Title: EIF4E2 (Eukaryotic translation initiation factor 4E family member 2), Sus scrofa [A0A287AP19]

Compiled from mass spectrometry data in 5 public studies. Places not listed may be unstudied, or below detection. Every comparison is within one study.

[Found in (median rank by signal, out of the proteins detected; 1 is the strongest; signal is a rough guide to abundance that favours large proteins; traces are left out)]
- stomach pylorus [rank 930 of 3000 (1 study)]
- proximal colon [rank 1000 of 3500 (1 study)]
- cecum [rank 1200 of 3500 (1 study)]
- jejunum [rank 1600 of 3500 (1 study)]
- pancreatic ductal organoids [rank 3300 of 8300 (1 study)]
- pancreas [rank 3100 of 6500 (2 studies, 2100 to 4100)]
- lung [rank 3300 of 6100 (1 study)]